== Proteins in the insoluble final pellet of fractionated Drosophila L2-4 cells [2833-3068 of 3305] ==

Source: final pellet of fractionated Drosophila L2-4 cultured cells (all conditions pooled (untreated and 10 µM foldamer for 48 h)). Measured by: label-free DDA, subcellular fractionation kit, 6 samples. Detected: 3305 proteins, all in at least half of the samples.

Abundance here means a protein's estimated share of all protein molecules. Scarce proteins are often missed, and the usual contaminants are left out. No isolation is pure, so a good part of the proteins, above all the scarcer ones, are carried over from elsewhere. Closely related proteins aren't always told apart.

Peptide-N(4)-(N-acetyl-beta-glucosaminyl)asparagine amidase (Pngl) [Q7KRR5]: 4.3 ppm, seen in 5 of 6; RAB6-interacting golgin (Gorab) [Q8IQQ4]: 4.3 ppm, seen in 5 of 6; Protein suppressor of sable (su(sable)) [P22293]: 4.2 ppm, seen in 4 of 6; Toutatis, isoform A (tou) [A1Z8M2]: 4.2 ppm; Regulator of G-protein signaling loco (loco) [Q9VCX1]: 4.2 ppm, seen in 4 of 6; Ras GTPase-activating protein raskol (raskol) [Q8T498]: 4.2 ppm, seen in 3 of 6; Cleavage and polyadenylation specificity factor subunit 1 (Cpsf160) [Q9V726]: 4.2 ppm, seen in 4 of 6; Checkpoint suppressor 1-like, isoform C (CHES-1-like) [M9PDZ5]: 4.2 ppm, seen in 3 of 6; FI05230p (FBXL8) [Q9VAZ0]: 4.2 ppm, seen in 3 of 6; Mustard, isoform V (mtd) [A0A0B4K620]: 4.2 ppm, seen in 5 of 6; B-related factor 1 (Brf) [Q9VEL2]: 4.2 ppm, seen in 5 of 6; DNA-directed RNA polymerase subunit (Polr3A) [A8JUY3]: 4.2 ppm; LD30826p (Dmel\CG7536) [Q9VWZ2]: 4.2 ppm; Major facilitator superfamily transporter 16, isoform A (MFS16) [Q9W2I6]: 4.2 ppm, seen in 3 of 6; Intermembrane lipid transfer protein Vps13 (Vps13) [A1Z713]: 4.1 ppm; DNA polymerase interacting tetratricopeptide repeat-containing, protein of 47 kDa (Dpit47) [A1Z6M6]: 4.1 ppm, seen in 5 of 6; GH09064p (Gasz) [Q7K5K0]: 4.1 ppm, seen in 5 of 6; LD41005p (TAF1C-like) [Q9W2G5]: 4.1 ppm, seen in 4 of 6.
OTU domain-containing protein CG3251 (CG3251) [Q9VR20]: 4.1 ppm, seen in 5 of 6; LD08718p (Regnase-1) [Q8T0D9]: 4.1 ppm, seen in 4 of 6; LD24362p (0670/06) [Q9VUB9]: 4.1 ppm, seen in 3 of 6; Dynactin 5, p25 subunit (dyn-p25) [Q9VJQ6]: 4.1 ppm, seen in 5 of 6; Lethal (3) persistent salivary gland 2 (l(3)psg2) [Q9VRM6]: 4.1 ppm, seen in 3 of 6; Cell division cycle 23, isoform A (Cdc23) [Q9I7L8]: 4 ppm, seen in 5 of 6; NAD(P)H oxidoreductase RTN4IP1, mitochondrial (Rtn4ip1) [Q8IPZ3]: 4 ppm, seen in 3 of 6; Autophagy protein 5 (Atg5) [Q9W3R7]: 4 ppm, seen in 3 of 6; Uncharacterized protein, isoform C (Dmel\CG10600) [M9PG55]: 4 ppm, seen in 3 of 6; Exocyst complex component 6 (Sec15) [Q9VDE6]: 4 ppm; Retinoblastoma family protein (Rbf) [Q24472]: 4 ppm; LD33361p (simj) [Q960V1]: 4 ppm; SD03340p (Dmel\CG15478) [Q9W3Q4]: 4 ppm; Membrane-associated tyrosine- and threonine-specific cdc2-inhibitory kinase (Myt1) [Q9NI63]: 4 ppm, seen in 5 of 6; Adapter molecule Crk (Crk) [Q9XYM0]: 4 ppm, seen in 5 of 6; Ribonuclease H1 (rnh1) [A1Z768]: 3.9 ppm; Rho-type guanine nucleotide exchange factor, isoform A (RtGEF) [Q9VIN1]: 3.9 ppm, seen in 4 of 6; GM14138p (PP2C) [Q9VR62]: 3.9 ppm.
AF4/FMR2 family member lilli (lilli) [Q9VQI9]: 3.9 ppm, seen in 3 of 6; Glyoxylate reductase/hydroxypyruvate reductase (Dmel\CG9331) [Q7KT11]: 3.9 ppm, seen in 4 of 6; Serine/threonine-protein kinase minibrain (mnb) [P49657]: 3.9 ppm, seen in 4 of 6; Protein Notchless (Nle) [Q9VPR4]: 3.9 ppm; LD08641p (CT42388) [Q9VQI2]: 3.9 ppm, seen in 3 of 6; Sister chromatid cohesion protein DCC1 (Dmel\CG11788) [Q4V3Z5]: 3.9 ppm, seen in 3 of 6; Multiple C2 and transmembrane domain-containing protein (Mctp) [A1ZBD6]: 3.9 ppm, seen in 5 of 6; FI17823p1 (RhoGAP54D) [A1ZAW3]: 3.9 ppm, seen in 3 of 6; Arrestin_C domain-containing protein (Dmel\CG14696) [Q9VGU7]: 3.9 ppm; Identity crisis (idc) [Q9VDQ3]: 3.9 ppm; Exocyst complex component 8 (Exo84) [Q9VBI4]: 3.9 ppm, seen in 5 of 6; Tyrosine-protein kinase Shark (Shark) [Q24145]: 3.9 ppm; LD42916p (Dmel\CG7806) [Q9VLP5]: 3.9 ppm, seen in 5 of 6; Teneurin-m (Ten-m) [O61307]: 3.8 ppm; GRIP and coiled-coil domain containing 88 kDa (GCC88) [Q9VGR1]: 3.8 ppm, seen in 5 of 6; 6-phosphofructo-2-kinase, isoform A (Pfrx) [Q0KHQ6]: 3.8 ppm, seen in 5 of 6; Bb in a boxcar, isoform E (bbc) [A0A0B4KFL2]: 3.8 ppm, seen in 4 of 6; protein-serine/threonine phosphatase (Cg17746) [Q9VZS1]: 3.8 ppm, seen in 3 of 6.
Uncharacterized protein, isoform E (EG:65F1.1) [M9PGB8]: 3.8 ppm, seen in 4 of 6; Uncharacterized protein, isoform A (dRNF34) [A1Z971]: 3.8 ppm, seen in 3 of 6; Phosphoglucomutase 1 (Pgm1) [Q9VUY9]: 3.8 ppm, seen in 4 of 6; DNA mismatch repair protein spellchecker 1 (spel1) [P43248]: 3.8 ppm, seen in 5 of 6; Alpha N-terminal protein methyltransferase 1 (Ntmt) [Q6NN40]: 3.7 ppm, seen in 5 of 6; Lachesin (Lac) [Q24372]: 3.7 ppm, seen in 3 of 6; Transcription factor E2F2 (E2f2) [O77051]: 3.7 ppm, seen in 3 of 6; BUD13 homolog (anon-WO0118547.376) [Q9VC60]: 3.7 ppm, seen in 3 of 6; Brickwall, isoform A (brwl) [Q9VLA6]: 3.7 ppm, seen in 4 of 6; FI18256p1 (Pop1) [Q7KVW2]: 3.7 ppm, seen in 4 of 6; Integrator complex subunit 6 (IntS6) [Q9W485]: 3.7 ppm, seen in 5 of 6; E3 ubiquitin-protein ligase Hakai (Hakai) [M9PBE2]: 3.7 ppm; Polycomb protein Sfmbt (Sfmbt) [Q9VK33]: 3.7 ppm; Tubulin-specific chaperone D (TBCD) [Q9VQ78]: 3.7 ppm; ENL/AF9-related, isoform A (ear) [Q9VF92]: 3.7 ppm, seen in 4 of 6; RNA polymerase II-associated protein 3 (spag) [Q9V3E9]: 3.7 ppm, seen in 5 of 6; RE40914p (Dmel\CG7071) [Q8SXS0]: 3.7 ppm, seen in 5 of 6; Dosage compensation regulator mle (mle) [P24785]: 3.7 ppm.
Uncharacterized protein, isoform B (Setx) [B7Z0D7]: 3.7 ppm; ADD domain-containing protein 1, isoform A (ADD1) [A1Z8R2]: 3.7 ppm; NADPH:adrenodoxin oxidoreductase, mitochondrial (dare) [Q9V3T9]: 3.6 ppm, seen in 4 of 6; Lipid scramblase CLPTM1L (Dmel\CG4332) [Q9VYG3]: 3.6 ppm, seen in 4 of 6; Agmatine N-acetyltransferase (AgmNAT) [Q9W469]: 3.6 ppm, seen in 5 of 6; SET domain binding factor, isoform B (Sbf) [Q7KSP6]: 3.6 ppm, seen in 4 of 6; G2/mitotic-specific cyclin-B (CycB) [P20439]: 3.6 ppm, seen in 4 of 6; Zinc finger TRAF-type-containing protein 1 homolog (CG32486) [Q9VZV5]: 3.5 ppm, seen in 5 of 6; Ubiquitin-conjugating enzyme E2-22 kDa (Ubc4) [P52486]: 3.5 ppm, seen in 3 of 6; GDP-mannose 4,6 dehydratase (Gmd) [Q9VMW9]: 3.5 ppm, seen in 4 of 6; O-GlcNAcase (Oga) [Q9VDC9]: 3.5 ppm, seen in 5 of 6; FLICE-associated huge protein, isoform A (FLASH) [Q7K0L8]: 3.5 ppm; glutaryl-CoA dehydrogenase (ETF) (152078_at) [Q9VMC6]: 3.5 ppm, seen in 4 of 6; LD30465p1 (CG7824-RC) [Q7JRK6]: 3.4 ppm, seen in 4 of 6; MPN domain-containing protein CG4751 (CG4751) [Q9VKJ1]: 3.4 ppm, seen in 5 of 6; Sodium chloride cotransporter 69, isoform E (Ncc69) [M9PI37]: 3.4 ppm, seen in 5 of 6; Uncharacterized protein, isoform C (CG17465) [B7YZY0]: 3.4 ppm, seen in 5 of 6; Beta1,4-N-acetylgalactosaminyltransferase B (beta4GalNAcTB) [Q9VAQ8]: 3.4 ppm, seen in 4 of 6.
Polycomb protein Su(z)12 (Su(z)12) [Q9NJG9]: 3.4 ppm, seen in 4 of 6; GPN-loop GTPase (EG:BACR7A4.17) [Q9V3R3]: 3.4 ppm, seen in 4 of 6; Protein farnesyltransferase subunit beta (Fntb) [Q9VEV7]: 3.4 ppm, seen in 5 of 6; Jim, isoform I (jim) [M9PIL6]: 3.4 ppm; Polycomb protein Pcl (Pcl) [Q24459]: 3.4 ppm, seen in 3 of 6; E3 ubiquitin-protein transferase MAEA (CG13638) [Q8MSB1]: 3.4 ppm, seen in 3 of 6; Obelus (obe) [Q9VF56]: 3.4 ppm; Chromosome alignment defect 1 (cal1) [Q9VEN2]: 3.4 ppm, seen in 4 of 6; RE59232p (CG7477) [Q9VEG8]: 3.3 ppm, seen in 3 of 6; DDB1- and CUL4-associated factor 7 (wap) [Q9VR53]: 3.3 ppm, seen in 3 of 6; Synaptic plasticity regulator PANTS (Dmel\CG15908) [Q4QPU3]: 3.3 ppm, seen in 3 of 6; Phosphatidylinositol-3-phosphate phosphatase (BcDNA:GH04637) [Q8MLR7]: 3.3 ppm; LD12377p (CG5253) [Q9VCX7]: 3.3 ppm, seen in 5 of 6; Probable cytosolic iron-sulfur protein assembly protein Ciao1 (Ciao1) [Q7K1Y4]: 3.3 ppm, seen in 3 of 6; Protein YIPF (Dmel\CG4645) [Q9VYI1]: 3.3 ppm, seen in 3 of 6; DNA-binding protein K10 (fs(1)K10) [P13468]: 3.2 ppm, seen in 5 of 6; LD29420p (11723) [Q9VQ77]: 3.2 ppm, seen in 5 of 6; Transcription initiation factor TFIID subunit 2 (Taf2) [Q24325]: 3.2 ppm, seen in 5 of 6.
Jetboil (jtb) [A1ZAG1]: 3.2 ppm, seen in 3 of 6; 1-phosphatidylinositol 4-kinase (PI4KIIIalpha) [Q9W4X4]: 3.2 ppm, seen in 5 of 6; Vacuolar protein sorting-associated protein 16 homolog (Vps16A) [Q9VHG1]: 3.2 ppm, seen in 4 of 6; Protein LST8 homolog (Lst8) [Q9W328]: 3.2 ppm, seen in 4 of 6; Laminin subunit gamma-1 (LanB2) [P15215]: 3.2 ppm; Uncharacterized protein, isoform M (Dmel\CG34417) [M9PJ79]: 3.2 ppm; Piezo-type mechanosensitive ion channel component (Piezo) [M9MSG8]: 3.2 ppm; Neutral ceramidase (CDase) [Q9VA70]: 3.2 ppm, seen in 4 of 6; Probable cytochrome P450 28c1 (Cyp28c1) [Q9VYT8]: 3.2 ppm, seen in 3 of 6; Phospholipid scramblase (scramb1) [Q8IQD7]: 3.2 ppm, seen in 4 of 6; Conserved oligomeric Golgi complex subunit 2 (Cog2) [Q9VF78]: 3.2 ppm; Transcription termination factor 5, mitochondrial (mTerf5) [Q9VEB4]: 3.1 ppm, seen in 4 of 6; Raf homolog serine/threonine-protein kinase Raf (Raf) [P11346]: 3.1 ppm, seen in 3 of 6; Augmin complex subunit dgt4 (dgt4) [Q9W4M8]: 3.1 ppm, seen in 4 of 6; ARF GTPase-activating protein Git (Git) [Q95RG8]: 3.1 ppm; Bub1 kinase, isoform A (Bub1) [Q9VMS5]: 3.1 ppm, seen in 4 of 6; Bonus, isoform D (bon) [A0A0B4KH12]: 3.1 ppm; Prosap, isoform D (Prosap) [A0A0B4K7Z0]: 3.1 ppm, seen in 3 of 6.
Elongation factor G, mitochondrial (mEFG1) [Q9VM33]: 3.1 ppm, seen in 5 of 6; Arginine kinase (Argk2) [Q9VST4]: 3.1 ppm, seen in 4 of 6; Maternal protein pumilio (pum) [P25822]: 3.1 ppm, seen in 5 of 6; GH25793p (Vrp1) [Q8SX98]: 3.1 ppm, seen in 3 of 6; Alpha-1,3/1,6-mannosyltransferase ALG2 (Alg2) [Q9VZU8]: 3.1 ppm, seen in 4 of 6; Very-long-chain (3R)-3-hydroxyacyl-CoA dehydratase (CG9267-RA) [Q9VJX8]: 3.1 ppm, seen in 4 of 6; HECT-type E3 ubiquitin transferase (Ube3a) [Q9VTH1]: 3 ppm, seen in 3 of 6; Unconventional prefoldin RPB5 interactor-like protein (uri) [Q9W148]: 3 ppm, seen in 5 of 6; SD03412p (Dmel\CG30059) [Q95R73]: 3 ppm, seen in 4 of 6; rRNA methyltransferase 3, mitochondrial (CG14100) [Q9VW14]: 3 ppm, seen in 4 of 6; Ubiquitin-like domain-containing CTD phosphatase 1 (Ublcp1) [Q9XZ16]: 3 ppm, seen in 3 of 6; Zinc finger protein piragua (prg) [Q9VLK8]: 3 ppm, seen in 5 of 6; GPI ethanolamine phosphate transferase 3 (CG12263-RA) [A1ZB84]: 3 ppm, seen in 5 of 6; L-2-hydroxyglutarate dehydrogenase, mitochondrial (L2HGDH) [Q9VJ28]: 3 ppm, seen in 5 of 6; Exocyst complex component 2 (Sec5) [Q9VQQ9]: 3 ppm, seen in 4 of 6; N-acetylgalactosaminyltransferase 6 (Pgant6) [Q6WV16]: 3 ppm, seen in 4 of 6; DnaJ homolog subfamily C member 22 (wus) [Q9VX95]: 2.9 ppm, seen in 4 of 6; Protein shuttle craft (stc) [P40798]: 2.9 ppm.
Leucine-rich repeat-containing protein 59 (CT11439) [M9PEX7]: 2.9 ppm, seen in 5 of 6; Negative elongation factor E (Nelf-E) [P92204]: 2.9 ppm, seen in 4 of 6; Protein lin-7 homolog (veli) [Q9VBY7]: 2.9 ppm, seen in 5 of 6; Glutamine synthetase 1, mitochondrial (Gs1) [P20477]: 2.9 ppm, seen in 4 of 6; Leucine-rich repeat protein soc-2 homolog (Sur-8) [Q9VEK6]: 2.9 ppm, seen in 4 of 6; RNA polymerase II elongation factor Ell (Ell) [Q9VW51]: 2.9 ppm, seen in 3 of 6; Phosphatidylinositol-3,5-bisphosphate 3-phosphatase (mtm) [Q9VMI9]: 2.9 ppm, seen in 3 of 6; Cell division cycle protein 20 homolog (fzy) [Q24044]: 2.9 ppm, seen in 4 of 6; Ubiquitin conjugation factor E4 B (Ube4B) [Q9VK44]: 2.9 ppm; LD13361p (Snx27) [Q9W486]: 2.9 ppm, seen in 3 of 6; Elongation factor Tu, mitochondrial (mEFTu2) [Q7K3V6]: 2.9 ppm, seen in 4 of 6; Transcriptional regulatory protein (Dmel\CG4957) [Q9VL11]: 2.9 ppm, seen in 4 of 6; ATP-dependent 6-phosphofructokinase (Pfk) [P52034]: 2.9 ppm, seen in 5 of 6; Testin (Tes) [A1ZAT5]: 2.9 ppm, seen in 3 of 6; Heat shock protein 27 (Hsp27) [P02518]: 2.9 ppm, seen in 4 of 6; Protein peste (pes) [B7Z031]: 2.8 ppm, seen in 5 of 6; D4, isoform C (d4) [A1Z6E6]: 2.8 ppm; DNA helicase (RecQ5) [Q9V433]: 2.8 ppm, seen in 3 of 6.
Zinc finger protein 277 (CG9890) [Q9W1V7]: 2.8 ppm, seen in 4 of 6; Alpha-(1,6)-fucosyltransferase (FucT6) [Q9VYV5]: 2.8 ppm, seen in 5 of 6; Gartenzwerg, isoform B (garz) [A1Z8W8]: 2.8 ppm; Tetraspanin (Tsp3A) [Q9W4X6]: 2.8 ppm, seen in 3 of 6; LD44506p (Tbc1d22) [Q95RC5]: 2.8 ppm, seen in 5 of 6; MIP07328p (Sema1b) [Q7KK54]: 2.8 ppm, seen in 5 of 6; Golgi to ER traffic protein 4 homolog (CG9853) [Q9VN19]: 2.8 ppm, seen in 3 of 6; Dimethyladenosine transferase 2, mitochondrial (mtTFB2) [Q9VH38]: 2.8 ppm, seen in 4 of 6; Protein CLP1 homolog (cbc) [Q7K284]: 2.8 ppm, seen in 4 of 6; Protein MTO1 homolog, mitochondrial (Dmel\CG4610) [Q9W245]: 2.8 ppm, seen in 4 of 6; Beta-N-acetylhexosaminidase (Hexo2) [Q9W3C4]: 2.8 ppm, seen in 4 of 6; Smrter, isoform D (Smr) [Q9VYK0]: 2.8 ppm, seen in 4 of 6; Calcium/calmodulin-dependent protein kinase type II alpha chain (CaMKII) [Q00168]: 2.8 ppm, seen in 4 of 6; HECT-type E3 ubiquitin transferase (Dmel\CG3356) [Q9W196]: 2.7 ppm, seen in 4 of 6; WASH complex subunit 2 (FAM21) [A1ZBW7]: 2.7 ppm, seen in 3 of 6; SD08549p (Dmel\CG7943) [Q7K483]: 2.7 ppm, seen in 3 of 6; Trafficking protein particle complex subunit (Trs23) [Q9VLI9]: 2.7 ppm, seen in 4 of 6; LD18447p (mRF1) [Q9VK20]: 2.7 ppm, seen in 4 of 6.
Transmembrane protein 43 homolog (Tmem43) [Q9VSB9]: 2.7 ppm, seen in 3 of 6; Utx histone demethylase, isoform E (Utx) [M9PCJ7]: 2.7 ppm, seen in 3 of 6; Rabaptin-5-associated exchange factor for Rab5 (Rabex-5) [Q9W0H9]: 2.7 ppm; Eps15 homology domain containing protein-binding protein 1, isoform G (Ehbp1) [A1ZAN2]: 2.7 ppm, seen in 5 of 6; LD26789p (Ranbp21) [Q9VWE7]: 2.6 ppm, seen in 4 of 6; Moesin/ezrin/radixin homolog 1 (Cdep) [A0A0C4DHA1]: 2.6 ppm; Uncharacterized protein, isoform E (Dhc1) [Q9VH97]: 2.6 ppm; Heat shock protein 22 (Hsp22) [P02515]: 2.6 ppm, seen in 4 of 6; Schnurri, isoform A (shn) [Q0E9C5]: 2.6 ppm, seen in 4 of 6; Origin recognition complex subunit 3 (lat) [Q7K2L1]: 2.6 ppm, seen in 5 of 6; Major facilitator superfamily transporter 3 (MFS3) [Q9VPX2]: 2.6 ppm, seen in 4 of 6; E3 ubiquitin-protein ligase listerin (Ltn1) [Q9VW09]: 2.6 ppm; Chaperone Ric-8 (ric8a) [Q9W358]: 2.6 ppm, seen in 3 of 6; E3 ubiquitin-protein ligase TRIP12 (ctrip) [A0A0B4LHQ4]: 2.6 ppm, seen in 3 of 6; Klarsicht protein (klar) [Q9Y0E4]: 2.6 ppm, seen in 3 of 6; DNA primase small subunit (Prim1) [Q24317]: 2.6 ppm, seen in 5 of 6; Girdin, isoform B (Girdin) [Q8SX64]: 2.6 ppm, seen in 4 of 6; RE23632p (Dmel\CG12746) [Q8IGV3]: 2.6 ppm, seen in 4 of 6.
Histone-lysine N-methyltransferase Set2 (Set2) [Q9VYD1]: 2.6 ppm, seen in 5 of 6; Protein phosphatase Slingshot (ssh) [Q6NN85]: 2.5 ppm, seen in 4 of 6; GH06222p (Dmel\CG13124) [Q8MRQ1]: 2.5 ppm, seen in 4 of 6; Nuclear nucleic acid-binding protein C1D (Rrp47) [Q9VXL4]: 2.5 ppm, seen in 3 of 6; BcDNA.LD26050 (wde) [Q7KMH9]: 2.5 ppm, seen in 4 of 6; FI09328p (BcDNA:RH61042) [Q8IQ94]: 2.5 ppm, seen in 3 of 6; TBC1 domain family member 15 (Tbc1d15-17) [Q9VPL5]: 2.5 ppm, seen in 5 of 6; Centromere/kinetochore protein zw10 (Zw10) [Q9W4X9]: 2.5 ppm, seen in 3 of 6; Diamond (CG7705-RA) [E2QCZ3]: 2.5 ppm, seen in 3 of 6; RE68566p (Dmel\CG13893) [Q8SYC4]: 2.5 ppm, seen in 5 of 6; Protein split ends (spen) [Q8SX83]: 2.5 ppm, seen in 4 of 6; RE40923p (BcDNA:RE40923) [Q8I0T1]: 2.5 ppm, seen in 5 of 6; Rho GTPase activating protein at 18B, isoform C (RhoGAP18B) [Q9VWL7]: 2.5 ppm; GM02612p (Dmel\CG7974) [Q9W0A9]: 2.5 ppm, seen in 3 of 6; E3 ubiquitin-protein ligase Godzilla (gzl) [Q9VI20]: 2.5 ppm, seen in 3 of 6; Netrin receptor unc-5 (unc-5) [Q95TU8]: 2.5 ppm; Sterol regulatory element-binding protein cleavage-activating protein (SCAP) [A1Z6J2]: 2.5 ppm, seen in 5 of 6; tRNA-dihydrouridine(47) synthase (Dmel\CG10463) [Q9VIS4]: 2.4 ppm, seen in 4 of 6.
Spermathreecae, isoform G (CG7956-RA) [Q59DV6]: 2.4 ppm, seen in 4 of 6; Zizimin, isoform I (Ziz) [M9PF31]: 2.4 ppm, seen in 5 of 6; NAA20 [Q9VWF5]: 2.4 ppm, seen in 3 of 6; Aprataxin-like protein (CG5316) [Q8MSG8]: 2.4 ppm; ATP-dependent DNA helicase 2 subunit 1 (Irbp) [Q23976]: 2.4 ppm; Matrix metalloproteinase-2 (Mmp2) [Q8MPP3]: 2.4 ppm, seen in 5 of 6; Exocyst complex component 4 (Sec8) [Q9VNH6]: 2.4 ppm, seen in 5 of 6; Negative elongation factor A (Nelf-A) [Q86NP2]: 2.4 ppm, seen in 5 of 6; tRNA-dihydrouridine(16/17) synthase [NAD(P)(+)]-like (Dus1) [Q9VPM1]: 2.4 ppm, seen in 4 of 6; 1-phosphatidylinositol 4,5-bisphosphate phosphodiesterase classes I and II (Plc21C) [P25455]: 2.4 ppm, seen in 3 of 6; Bub1-related kinase (BubR1) [A1Z6I7]: 2.4 ppm; Argonaute protein (AGO1) [Q7KY08]: 2.4 ppm, seen in 5 of 6; Telomerase Cajal body protein 1 homolog (WDR79) [Q6NL34]: 2.4 ppm, seen in 4 of 6; General transcription and DNA repair factor IIH helicase subunit XPD (Xpd) [Q7KVP9]: 2.4 ppm, seen in 3 of 6; Uncharacterized protein, isoform C (CG13923-RA) [M9MSJ7]: 2.4 ppm, seen in 4 of 6; Caspase-8 (Dredd) [Q8IRY7]: 2.4 ppm, seen in 3 of 6; Glutamyl-tRNA(Gln) amidotransferase subunit A, mitochondrial (GatA) [Q9VE09]: 2.4 ppm, seen in 3 of 6; Alanine--tRNA ligase, mitochondrial (AlaRS-m) [Q9VRJ1]: 2.4 ppm, seen in 4 of 6.
Protein sarah (sra) [Q9XZL8]: 2.4 ppm, seen in 3 of 6; Rhea, isoform H (rhea) [M9PEJ8]: 2.4 ppm.